# Os06g0119600 (Os06g0119600 protein), Oryza sativa

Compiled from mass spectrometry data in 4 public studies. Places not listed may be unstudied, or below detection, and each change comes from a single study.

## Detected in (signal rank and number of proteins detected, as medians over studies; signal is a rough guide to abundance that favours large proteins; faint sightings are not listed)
- leaf — #530 of 6200 (3 studies, 280 to 530)
- shoot (Oryza sativa with Rhizoctonia solani) — #600 of 4300 (1 study)
- shoot — #630 of 4300 (1 study)
- leaf (Oryza sativa with Schizotetranychus oryzae) — #220 of 510 (1 study)